**FA 28:0**

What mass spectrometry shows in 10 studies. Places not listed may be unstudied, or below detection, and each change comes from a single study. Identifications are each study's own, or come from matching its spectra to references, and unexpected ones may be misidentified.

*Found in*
• ear skin (Mus musculus): 2 studies
• shoot (Arabidopsis thaliana): 1 study
• whole body (Haemonchus contortus): 1 study
• jejunum lumen (Homo sapiens): 1 study
• intestinal lumen (Homo sapiens): 1 study
• stool (Homo sapiens): 1 study
• feces (Homo sapiens): 1 study
• HCT116 spheroids (Homo sapiens): 1 study
• HT-29 spheroids (Homo sapiens): 1 study
• blood (Homo sapiens): 1 study
• adrenal gland (Mus musculus): 1 study
• feces (Mus musculus): 1 study
• epididymal adipose tissue (Mus musculus): 1 study
• basal ganglia (Mus musculus): 1 study
• cerebellum (Mus musculus): 1 study
• cerebral cortex (Mus musculus): 1 study
• hippocampus (Mus musculus): 1 study
• hypothalamus (Mus musculus): 1 study
• medulla (Mus musculus): 1 study
• midbrain (Mus musculus): 1 study
• olfactory bulb (Mus musculus): 1 study
• pons (Mus musculus): 1 study
• thalamus (Mus musculus): 1 study

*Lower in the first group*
• cerebellum of male and female C57BL/6NCrl mice; 16 weeks vs 3 weeks old: 2.5× (n=16)
• cerebral cortex of male and female C57BL/6NCrl mice; 16 weeks vs 3 weeks old: 3.5× (n=16)
• ear skin of mice at 8 weeks of age; Spade vs wild type at 8 weeks: 1.7× (n=4)
• ear skin of mice at 10 weeks of age; Spade vs wild type at 10 weeks: 3.3× (n=3)